# Plasma proteome of naive wild-type C57BL/6J mice

Heparinised blood plasma was taken from uninfected 8-week-old C57BL/6J mice. These animals are the baseline for a model of fungal sepsis, in which mice receive Candida albicans intravenously. The plasma was digested and analysed by data-independent acquisition mass spectrometry without depleting abundant proteins.

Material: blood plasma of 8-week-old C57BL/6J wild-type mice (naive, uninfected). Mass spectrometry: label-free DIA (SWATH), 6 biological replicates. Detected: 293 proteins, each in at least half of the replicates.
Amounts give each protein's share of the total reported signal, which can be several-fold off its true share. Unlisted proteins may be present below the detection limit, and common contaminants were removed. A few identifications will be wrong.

| rank | symbol | protein | share (%) |
| --- | --- | --- | --- |
| 1 | Alb | Albumin | 31 |
| 2 | Tf | Serotransferrin | 5.5 |
| 3 | Apoa1 | Apolipoprotein A-I | 5.1 |
| 4 | Apoa2 | Apolipoprotein A-II | 2.1 |
| 5 | Pzp | Pregnancy zone protein | 2.1 |
| 6 | Hpx | Hemopexin | 1.7 |
| 7 | Serpina1b | Alpha-1-antitrypsin 1-2 | 1.4 |
| 8 | Ces1c | Carboxylesterase 1C | 1.3 |
| 9 | Serpina1d | Alpha-1-antitrypsin 1-4 | 1.3 |
| 10 | Ighg2b | Immunoglobulin heavy constant gamma 2B | 1.1 |
| 11 | Kng1 | Kininogen-1 | 1.1 |
| 12 | Ahsg | Alpha-2-HS-glycoprotein | 0.99 |
| 13 | C3 | Complement C3 | 0.91 |
| 14 | Ces1b | Carboxylic ester hydrolase | 0.87 |
| 15 | Serpina3k | Serine protease inhibitor A3K | 0.77 |
| 16 | Gc | Vitamin D-binding protein | 0.75 |
| 17 | Apoa4 | Apolipoprotein A-IV | 0.61 |
| 18 | Serpinc1 | Antithrombin-III | 0.56 |
| 19 | Mug1 | Murinoglobulin-1 | 0.56 |
| 20 | Ighm | Immunoglobulin heavy constant mu | 0.55 |
| 21 | Fgg | Fibrinogen gamma chain | 0.54 |
| 22 | Fga | Fibrinogen alpha chain | 0.53 |
| 23 | Fgb | Fibrinogen beta chain | 0.49 |
| 24 | P01864 | Ig gamma-2A chain C region secreted form | 0.48 |
| 25 | Serpina1e | Alpha-1-antitrypsin 1-5 | 0.46 |
| 26 | Crp | C-reactive protein | 0.44 |
| 27 | Plg | Plasminogen | 0.41 |
| 28 | Apoh | Beta-2-glycoprotein 1 | 0.35 |
| 29 | Serpina1a/Serpina1b/Serpina1c/… | Alpha-1-antitrypsin 1-1 | 0.34 |
| 30 | P03987 | Ig gamma-3 chain C region | 0.33 |
| 31 | Gsn | Gelsolin | 0.3 |
| 32 | Serpina3m | Serine protease inhibitor A3M | 0.3 |
| 33 | Ighg1 | Ig gamma-1 chain C region, membrane-bound form | 0.29 |
| 34 | Cp | Ceruloplasmin | 0.28 |
| 35 | Apoc1 | Apolipoprotein C-I | 0.23 |
| 36 | Pon1 | Serum paraoxonase/arylesterase 1 | 0.23 |
| 37 | Igkc | Immunoglobulin kappa constant | 0.22 |
| 38 | Serpina1c | Alpha-1-antitrypsin 1-3 | 0.21 |
| 39 | Apoe | Apolipoprotein E | 0.2 |
| 40 | Ca3 | Carbonic anhydrase 3 | 0.2 |
| 41 | Ambp | Protein AMBP | 0.19 |
| 42 | Gpx3 | Glutathione peroxidase 3 | 0.19 |
| 43 | Afm | Afamin | 0.18 |
| 44 | Fetub | Fetuin-B | 0.18 |
| 45 | Itih4 | Inter alpha-trypsin inhibitor, heavy chain 4 | 0.18 |
| 46 | Serpina6 | Corticosteroid-binding globulin | 0.18 |
| 47 | Cpn2 | Carboxypeptidase N subunit 2 | 0.18 |
| 48 | Clu | Clusterin | 0.18 |
| 49 | Vtn | Vitronectin | 0.17 |
| 50 | Hrg | Histidine-rich glycoprotein | 0.17 |
| 51 | F2 | Prothrombin | 0.17 |
| 52 | B2m | Beta-2-microglobulin | 0.17 |
| 53 | Apoc3 | Apolipoprotein C-III | 0.16 |
| 54 | Cfh | Complement factor H | 0.16 |
| 55 | Igkv6-17 | Immunoglobulin kappa chain variable 6-17 | 0.14 |
| 56 | Itih2 | Inter-alpha-trypsin inhibitor heavy chain H2 | 0.14 |
| 57 | Ppbp | SCY domain-containing protein | 0.14 |
| 58 | A1bg | Alpha-1B-glycoprotein | 0.13 |
| 59 | Serpinf2 | Alpha-2-antiplasmin | 0.13 |
| 60 | Orm1 | Alpha-1-acid glycoprotein 1 | 0.12 |
| 61 | Igha | Immunoglobulin heavy constant alpha | 0.11 |
| 62 | Cfd | Complement factor D | 0.11 |
| 63 | Cfi | Complement factor I | 0.1 |
| 64 | Adipoq | Adiponectin | 0.091 |
| 65 | Cfb | Complement factor B | 0.09 |
| 66 | Apoc2 | Apolipoprotein C-II | 0.085 |
| 67 | Mbl2 | Mannose-binding protein C | 0.085 |
| 68 | H2-Q10 | H-2 class I histocompatibility antigen, Q10 alpha chain | 0.084 |
| 69 | Klkb1 | Plasma kallikrein | 0.084 |
| 70 | Lrg1 | LRRCT domain-containing protein | 0.084 |
| 71 | P01644 | Ig kappa chain V-V region HP R16.7 | 0.082 |
| 72 | Inhca | Inhibitor of carbonic anhydrase | 0.08 |
| 73 | Fn1 | Fibronectin | 0.073 |
| 74 | Gpld1 | Phosphatidylinositol-glycan-specific phospholipase D | 0.072 |
| 75 | Cd5l | CD5 antigen-like | 0.066 |
| 76 | Ighg2c | Immunoglobulin heavy constant gamma 2C | 0.066 |
| 77 | Selenop | Selenoprotein P | 0.066 |
| 78 | C4b | Complement C4-B | 0.063 |
| 79 | Cpn1 | Carboxypeptidase N catalytic chain | 0.062 |
| 80 | Igkv4-57 | Ig-like domain-containing protein | 0.062 |
| 81 | Apoc4 | Apolipoprotein C-IV | 0.061 |
| 82 | P06330 | Ig heavy chain V region AC38 205.12 | 0.061 |
| 83 | P01631 | Ig kappa chain V-II region 26-10 | 0.059 |
| 84 | Pf4 | Platelet factor 4 | 0.059 |
| 85 | Lum | Lumican | 0.058 |
| 86 | Jchain | Immunoglobulin J chain | 0.058 |
| 87 | Itih1 | Inter-alpha-trypsin inhibitor heavy chain H1 | 0.055 |
| 88 | F10 | Coagulation factor X | 0.054 |
| 89 | Agt | Angiotensinogen | 0.052 |
| 90 | Ighv6-3 | Ig-like domain-containing protein | 0.049 |
| 91 | Igkv6-15 | Ig-like domain-containing protein | 0.048 |
| 92 | Serping1 | Plasma protease C1 inhibitor | 0.048 |
| 93 | Rbp4 | Retinol-binding protein 4 | 0.047 |
| 94 | C5 | Complement C5 | 0.046 |
| 95 | Serpind1 | Heparin cofactor 2 | 0.046 |
| 96 | Azgp1 | Zinc-alpha-2-glycoprotein | 0.045 |
| 97 | Mbl1 | Mannose-binding protein A | 0.045 |
| 98 | Kng2 | HMW kininogen-II | 0.045 |
| 99 | F13b | Coagulation factor XIII B chain | 0.044 |
| 100 | Gm7298 | Predicted gene 7298 | 0.042 |
| 101 | Igkv1-135 | Ig-like domain-containing protein | 0.042 |
| 102 | Pglyrp2 | N-acetylmuramoyl-L-alanine amidase | 0.041 |
| 103 | P01843 | Ig lambda-1 chain C region | 0.04 |
| 104 | Apob | Apolipoprotein B-100 | 0.039 |
| 105 | Apom | Apolipoprotein M | 0.039 |
| 106 | Il1rap | Interleukin-1 receptor accessory protein | 0.039 |
| 107 | F13a1 | Coagulation factor XIII A chain | 0.039 |
| 108 | Cfp | Properdin | 0.038 |
| 109 | Igkv19-93 | Ig-like domain-containing protein | 0.037 |
| 110 | P01638 | Ig kappa chain V-V region L6 | 0.036 |
| 111 | Thbs1 | Thrombospondin-1 | 0.036 |
| 112 | P01878 | Ig alpha chain C region | 0.036 |
| 113 | Igf1 | Insulin-like growth factor 1 | 0.035 |
| 114 | Ca2 | Carbonic anhydrase 2 | 0.035 |
| 115 | Hp | Haptoglobin | 0.034 |
| 116 | Igkv8-24 | Ig-like domain-containing protein | 0.034 |
| 117 | Igkv5-39 | Ig-like domain-containing protein | 0.034 |
| 118 | Egfr | Epidermal growth factor receptor | 0.032 |
| 119 | Pltp | Phospholipid transfer protein | 0.032 |
| 120 | Ighv4-1 | Ig-like domain-containing protein | 0.031 |
| 121 | Gm43218 | Ig-like domain-containing protein | 0.031 |
| 122 | Itih3 | Inter-alpha-trypsin inhibitor heavy chain H3 | 0.031 |
| 123 | F12 | Coagulation factor XII | 0.031 |
| 124 | Lifr | Leukemia inhibitory factor receptor | 0.03 |
| 125 | Saa4 | Serum amyloid A-4 protein | 0.03 |
| 126 | Actb/Actg1 | Actin, cytoplasmic 1 | 0.03 |
| 127 | C4bpa | C4b-binding protein | 0.03 |
| 128 | Ttr | Transthyretin | 0.029 |
| 129 | Mup17/Mup2 | Major urinary protein 17 | 0.029 |
| 130 | Lcat | Phosphatidylcholine-sterol acyltransferase | 0.029 |
| 131 | Igkv9-124 | Ig-like domain-containing protein | 0.029 |
| 132 | Igkv8-28 | Ig-like domain-containing protein | 0.029 |
| 133 | Apod | Apolipoprotein D | 0.028 |
| 134 | P01807 | Ig heavy chain V region X44 | 0.028 |
| 135 | Igkv6-13 | Ig-like domain-containing protein | 0.028 |
| 136 | P01796 | Ig heavy chain V-III region A4 | 0.026 |
| 137 | Mgam | Maltase-glucoamylase | 0.025 |
| 138 | Hgfac | Hepatocyte growth factor activator serine protease | 0.025 |
| 139 | Prdx2 | Peroxiredoxin-2 | 0.023 |
| 140 | Ighv5-17 | Ig-like domain-containing protein | 0.023 |
| 141 | C1qb | Complement C1q subcomponent subunit B | 0.022 |
| 142 | Serpina3n | Serine protease inhibitor A3N | 0.021 |
| 143 | Qsox1 | Sulfhydryl oxidase 1 | 0.021 |
| 144 | Spp2 | Secreted phosphoprotein 24 | 0.02 |
| 145 | C1qa | Complement C1q subcomponent subunit A | 0.019 |
| 146 | Igfals | Insulin-like growth factor-binding protein complex acid labile subunit | 0.018 |
| 147 | Proz | Vitamin K-dependent protein Z | 0.018 |
| 148 | C1qc | Complement C1q subcomponent subunit C | 0.017 |
| 149 | Acta2 | Actin, aortic smooth muscle | 0.017 |
| 150 | Ighv6-6 | Ig-like domain-containing protein | 0.017 |
| 151 | Serpinf1 | Pigment epithelium-derived factor | 0.017 |
| 152 | Ecm1 | Extracellular matrix protein 1 | 0.017 |
| 153 | Igkv12-41 | Immunoglobulin kappa chain variable 12-41 | 0.016 |
| 154 | Ighv7-1 | Ig-like domain-containing protein | 0.016 |
| 155 | Iglc2 | Ig lambda-2 chain C region | 0.016 |
| 156 | Ighv1-11 | Ig-like domain-containing protein | 0.015 |
| 157 | C9 | Complement component C9 | 0.015 |
| 158 | Igkv9-120 | Immunoglobulin kappa chain variable 9-120 | 0.015 |
| 159 | Igkv6-32 | Ig-like domain-containing protein | 0.015 |
| 160 | Orm2 | Alpha-1-acid glycoprotein 2 | 0.015 |
| 161 | P01630 | Ig kappa chain V-II region 7S34.1 | 0.014 |
| 162 | Igkv12-46 | Ig-like domain-containing protein | 0.014 |
| 163 | Ca1 | Carbonic anhydrase 1 | 0.014 |
| 164 | P01750 | Ig heavy chain V region 102 | 0.014 |
| 165 | P01636 | Ig kappa chain V-V region MOPC 149 | 0.013 |
| 166 | C1s1 | Complement C1s-1 subcomponent | 0.013 |
| 167 | C8a | Complement component C8 alpha chain | 0.013 |
| 168 | C1s2/C1s1 | Complement C1s-1 subcomponent | 0.013 |
| 169 | Cpb2 | Carboxypeptidase B2 | 0.013 |
| 170 | Amy1 | Alpha-amylase 1 | 0.013 |
| 171 | Igkv13-84 | Ig-like domain-containing protein | 0.012 |
| 172 | Csf1r | Macrophage colony-stimulating factor 1 receptor | 0.012 |
| 173 | Masp2 | Mannan-binding lectin serine protease 2 | 0.011 |
| 174 | Ighv1-62-2 | Ig-like domain-containing protein | 0.011 |
| 175 | Fbln1 | Fibulin-1 | 0.011 |
| 176 | Igkv5-48 | Immunoglobulin kappa variable 5-48 | 0.011 |
| 177 | Igkv8-27 | Ig-like domain-containing protein | 0.011 |
| 178 | C8b | Complement component C8 beta chain | 0.01 |
| 179 | C8g | Complement component C8 gamma chain | 0.01 |
| 180 | A2m | Alpha-2-macroglobulin-P | 0.01 |
| 181 | Amy2a5 | Pancreatic alpha-amylase 2a5 | 0.0096 |
| 182 | Ighv3-1 | Ig-like domain-containing protein | 0.0092 |
| 183 | Pi16 | Peptidase inhibitor 16 | 0.0091 |
| 184 | Apcs | Serum amyloid P-component | 0.0088 |
| 185 | Fcn1 | Ficolin-1 | 0.0087 |
| 186 | Ctsb | Cathepsin B | 0.0086 |
| 187 | C2 | Complement C2 | 0.0086 |
| 188 | Masp1 | Mannan-binding lectin serine protease 1 | 0.0085 |
| 189 | Proc | Vitamin K-dependent protein C | 0.0085 |
| 190 | Igkv16-104 | Ig-like domain-containing protein | 0.0085 |
| 191 | Eef1a1 | Elongation factor 1-alpha 1 | 0.0084 |
| 192 | Serpina10 | Protein Z-dependent protease inhibitor | 0.0084 |
| 193 | C1ra | Complement C1r-A subcomponent | 0.0083 |
| 194 | Sod3 | Extracellular superoxide dismutase [Cu-Zn] | 0.0083 |
| 195 | Efemp1 | EGF-containing fibulin-like extracellular matrix protein 1 | 0.0082 |
| 196 | Gm4788 | Predicted gene 4788 | 0.0081 |
| 197 | AI182371 | Anaphylatoxin-like domain-containing protein | 0.008 |
| 198 | P01675 | Ig kappa chain V-VI region XRPC 44 | 0.008 |
| 199 | Cpq | Carboxypeptidase Q | 0.0079 |
| 200 | Gpx1 | Glutathione peroxidase 1 | 0.0068 |
| 201 | Gp1ba | Platelet glycoprotein Ib alpha chain | 0.0068 |
| 202 | Mst1 | Hepatocyte growth factor-like protein | 0.0065 |
| 203 | Ighv1-81 | Ig-like domain-containing protein | 0.0065 |
| 204 | Ighv5-16 | Ig-like domain-containing protein | 0.0064 |
| 205 | Apon | Apolipoprotein N | 0.0063 |
| 206 | Psap | Prosaposin | 0.0062 |
| 207 | P01787 | Ig heavy chain V regions TEPC 15/S107/HPCM1/HPCM2/HPCM3 | 0.006 |
| 208 | C6 | Complement component C6 | 0.0059 |
| 209 | Gapdh | Glyceraldehyde-3-phosphate dehydrogenase | 0.0059 |
| 210 | Gstm1 | Glutathione S-transferase Mu 1 | 0.0059 |
| 211 | Hspa8 | Heat shock cognate 71 kDa protein | 0.0059 |
| 212 | Cela1 | Chymotrypsin-like elastase family member 1 | 0.0059 |
| 213 | Pkm | Pyruvate kinase PKM | 0.0059 |
| 214 | Clec3b | Tetranectin | 0.0059 |
| 215 | Ppia | Peptidyl-prolyl cis-trans isomerase A | 0.0058 |
| 216 | C7 | Complement component C7 | 0.0054 |
| 217 | Adh1 | Alcohol dehydrogenase 1 | 0.0054 |
| 218 | Btd | Biotinidase | 0.0053 |
| 219 | Ighv1-47 | Ig-like domain-containing protein | 0.0051 |
| 220 | Fabp4 | Fatty acid-binding protein, adipocyte | 0.005 |
| 221 | Ighv7-3 | Ig-like domain-containing protein | 0.0047 |
| 222 | Igkv8-30 | Ig-like domain-containing protein | 0.0047 |
| 223 | Ighv9-3 | Ig-like domain-containing protein | 0.0046 |
| 224 | Tcn2 | Transcobalamin-2 | 0.0045 |
| 225 | Sod1 | Superoxide dismutase [Cu-Zn] | 0.0044 |
| 226 | Ltf | Lactotransferrin | 0.0043 |
| 227 | Igkv4-63 | Ig-like domain-containing protein | 0.0043 |
| 228 | Prdx1 | Peroxiredoxin-1 | 0.0043 |
| 229 | H2-Q4 | Ig-like domain-containing protein | 0.0042 |
| 230 | Ighv5-9 | Ig-like domain-containing protein | 0.0042 |
| 231 | Mdh1 | Malate dehydrogenase, cytoplasmic | 0.0042 |
| 232 | Ighv14-2 | Ig-like domain-containing protein | 0.004 |
| 233 | Blvrb | Flavin reductase (NADPH) | 0.0039 |
| 234 | Aldoa | Fructose-bisphosphate aldolase A | 0.0039 |
| 235 | F5 | Coagulation factor V | 0.0038 |
| 236 | Ighv11-1 | Ig-like domain-containing protein | 0.0038 |
| 237 | Ighv2-5 | Ig-like domain-containing protein | 0.0038 |
| 238 | Mif | Macrophage migration inhibitory factor | 0.0037 |
| 239 | Igkv14-126 | Ig-like domain-containing protein | 0.0037 |
| 240 | Saa2 | Serum amyloid A-2 protein | 0.0037 |
| 241 | Bhmt | Betaine--homocysteine S-methyltransferase 1 | 0.0035 |
| 242 | Ighv1-82 | Ig-like domain-containing protein | 0.0035 |
| 243 | Igkv4-53 | Ig-like domain-containing protein | 0.0035 |
| 244 | Bpgm | Bisphosphoglycerate mutase | 0.0034 |
| 245 | Ran | GTP-binding nuclear protein Ran | 0.0034 |
| 246 | Ldha | L-lactate dehydrogenase A chain | 0.0033 |
| 247 | Slc4a1 | Band 3 anion transport protein | 0.0031 |
| 248 | Rgn | Regucalcin | 0.0029 |
| 249 | Tpi1 | Triosephosphate isomerase | 0.0029 |
| 250 | Cst6 | Cystatin domain-containing protein | 0.0029 |
| 251 | Aldob | Fructose-bisphosphate aldolase B | 0.0027 |
| 252 | Txn | Thioredoxin | 0.0025 |
| 253 | Mup2 | Major urinary protein 2 | 0.0024 |
| 254 | Pros1 | Vitamin K-dependent protein S | 0.0024 |
| 255 | Rida | 2-iminobutanoate/2-iminopropanoate deaminase | 0.0023 |
| 256 | Scgb1a1 | Uteroglobin | 0.0023 |
| 257 | Cfl1 | Cofilin-1 | 0.0023 |
| 258 | Postn | Periostin | 0.0022 |
| 259 | Vcp | Transitional endoplasmic reticulum ATPase | 0.0022 |
| 260 | Prdx6 | Peroxiredoxin-6 | 0.0022 |
| 261 | Nme1/Nme2 | Nucleoside diphosphate kinase A | 0.002 |
| 262 | Pnp | Purine nucleoside phosphorylase | 0.002 |
| 263 | Ctse | Cathepsin E | 0.0019 |
| 264 | Ighv5-12 | Ig-like domain-containing protein | 0.0018 |
| 265 | Psma7 | Proteasome subunit alpha type-7 | 0.0018 |
| 266 | Pfn1 | Profilin-1 | 0.0017 |
| 267 | P04940 | Ig kappa chain V-VI region NQ2-17.4.1 | 0.0017 |
| 268 | Ctrb1 | Chymotrypsinogen B | 0.0017 |
| 269 | Man1a1 | Mannosyl-oligosaccharide 1,2-alpha-mannosidase IA | 0.0016 |
| 270 | Retnlg | Resistin-like gamma | 0.0015 |
| 271 | Pla2g7 | Platelet-activating factor acetylhydrolase | 0.0015 |
| 272 | Vcl | Vinculin | 0.0015 |
| 273 | Igkv8-19 | Ig-like domain-containing protein | 0.0015 |
| 274 | Ighv5-9-1 | Ig-like domain-containing protein | 0.0014 |
| 275 | Icam1 | Intercellular adhesion molecule 1 | 0.0014 |
| 276 | Ighv1-12 | Ig-like domain-containing protein | 0.0013 |
| 277 | Cfhr1 | Complement factor H-related 1 | 0.0013 |
| 278 | Ighv10-1 | Ig-like domain-containing protein | 0.0013 |
| 279 | Ighv1-15 | Immunoglobulin heavy variable 1-15 | 0.0013 |
| 280 | Tfrc | Transferrin receptor protein 1 | 0.0012 |
| 281 | F7 | Coagulation factor VII | 0.0012 |
| 282 | Dbi | Acyl-CoA-binding protein | 0.0012 |
| 283 | Tubb1 | Tubulin beta-1 chain | 0.0012 |
| 284 | Ighv10-3 | Ig-like domain-containing protein | 0.001 |
| 285 | Psma3 | Proteasome subunit alpha type-3 | 0.00094 |
| 286 | Lcp1 | Plastin-2 | 0.0009 |
| 287 | Cat | Catalase | 0.0009 |
| 288 | Hspa5 | Endoplasmic reticulum chaperone BiP | 0.00076 |
| 289 | Hsp90aa1/Hsp90ab1 | Heat shock protein HSP 90-alpha | 0.00072 |
| 290 | Serpina7 | Thyroxine-binding globulin | 0.00067 |
| 291 | Fcgbp | Fc fragment of IgG-binding protein | 0.00053 |
| 292 | Albfm1 | Albumin superfamily member 1 | 0.0005 |
| 293 | Ywhaz | 14-3-3 protein zeta/delta | 0.00048 |

Albumin, serotransferrin and apolipoproteins A-I and A-II lead the list, as expected for undepleted plasma. Several proteins that are abundant in mouse but not in human plasma also rank highly: pregnancy zone protein, carboxylesterase 1C, murinoglobulin-1 and a family of alpha-1-antitrypsin paralogs. Some lower-ranked cytosolic proteins, such as carbonic anhydrase 3, peroxiredoxin-1 and lactate dehydrogenase A, probably leaked from blood or tissue cells.